## TARS2 (threonine--tRNA ligase), Sus scrofa

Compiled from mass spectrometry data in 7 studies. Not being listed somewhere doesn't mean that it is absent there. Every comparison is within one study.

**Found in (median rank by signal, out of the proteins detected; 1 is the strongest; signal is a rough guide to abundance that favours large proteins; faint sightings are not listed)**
* anterior pituitary cells: no. 1200 of 6400 (1 study)
* pancreatic ductal organoids: no. 2500 of 8300 (1 study)
* liver: no. 2600 of 5600 (1 study)
* kidney: no. 2100 of 3300 (1 study)
* left ventricle: no. 2700 of 5000 (1 study)
* right ventricle: no. 2800 of 5000 (1 study)
* pancreas: no. 3300 of 6500 (2 studies, 3200 to 3400)
* left atrium: no. 3200 of 5200 (1 study)
* right atrium: no. 3400 of 5200 (1 study)